## Homo sapiens cDNA FLJ90373 fis, clone NT2RP2004606, highly similar to Metalloproteinase inhibitor 1 (B3KQF4)

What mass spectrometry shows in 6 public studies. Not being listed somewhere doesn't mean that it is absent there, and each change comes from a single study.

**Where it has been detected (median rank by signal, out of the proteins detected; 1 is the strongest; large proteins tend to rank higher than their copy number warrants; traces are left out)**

gingival fibroblasts (Homo sapiens with Human alphaherpesvirus 1) | no. 470 of 5200 (1 study)
coronary artery smooth muscle cells | no. 1300 of 3600 (2 studies, 1100 to 1400)
craniopharyngioma | no. 1900 of 5300 (1 study)
hTERT-BJ-5ta fibroblasts | no. 1600 of 2300 (1 study)

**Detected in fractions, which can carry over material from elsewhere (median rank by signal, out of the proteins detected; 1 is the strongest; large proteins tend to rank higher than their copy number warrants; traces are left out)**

RPE-1 cells, culture medium | no. 92 of 410 (1 study)